## Hypoxanthine phosphoribosyltransferase (hprt1l), Danio rerio

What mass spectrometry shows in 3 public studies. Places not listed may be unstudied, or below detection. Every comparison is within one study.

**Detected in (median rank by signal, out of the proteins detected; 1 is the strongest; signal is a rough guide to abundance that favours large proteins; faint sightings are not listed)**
- eye | #1700 of 2700 (1 study)
- atrium | #2700 of 5300 (1 study)
- ventricle | #2900 of 5000 (1 study)
- sperm | #3100 of 4700 (1 study)